## tfg-1 Protein tfg-1, Caenorhabditis elegans

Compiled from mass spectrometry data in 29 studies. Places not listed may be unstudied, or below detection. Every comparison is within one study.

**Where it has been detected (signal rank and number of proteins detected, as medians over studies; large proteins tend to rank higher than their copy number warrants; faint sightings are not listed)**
  adult worm	#340 of 2100 (1 study)
  embryo	#380 of 1900 (1 study)
  young adult	#650 of 5200 (2 studies, 630 to 670)
  whole body	#770 of 4900 (10 studies, middle half 680 to 1100)
  whole animal	#850 of 4300 (3 studies, 710 to 1000)
  L4 larva	#810 of 3800 (2 studies, 600 to 1000)
  whole organism	#870 of 4100 (6 studies, 380 to 1500)
  larva	#880 of 3300 (1 study)
  dauer larva	#870 of 3100 (1 study)
  intestine	#760 of 2100 (1 study)
  gonad	#950 of 2500 (1 study)
  gravid adult	#1300 of 3400 (1 study)

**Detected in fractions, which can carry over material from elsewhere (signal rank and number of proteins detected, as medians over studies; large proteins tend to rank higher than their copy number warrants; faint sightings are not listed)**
  whole-animal lysate, soluble fraction	#390 of 4000 (1 study)
  whole animal, insoluble fraction	#1100 of 3900 (1 study)
  L4 larva, mitochondria	#1500 of 5900 (1 study)

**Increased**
  daf-2(e1370) vs wild type, both at day 15 of adulthood — whole adult C. elegans worms — 1.6x (n=4)

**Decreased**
  adult day 10 vs adult day 1 — single whole adult Caenorhabditis elegans worms — 1.8x (n=10)
  adult day 5 vs adult day 1 — single whole adult Caenorhabditis elegans worms — 1.6x (n=11)
  day 6 vs day 0, wild type — insoluble protein aggregates from Caenorhabditis elegans — 2.3x (n=3)
  day 15 vs day 1 of adulthood, wild type — whole adult C. elegans worms — 2.2x (n=4)

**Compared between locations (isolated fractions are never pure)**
  gonad vs intestine, single-worm tissue — Caenorhabditis elegans — 1.8x lower (n=6)
  gonad vs intestine, tissue pooled from five worms — Caenorhabditis elegans — 1.6x lower (n=4)
  gonad vs intestine — Caenorhabditis elegans — 2.1x lower (n=3)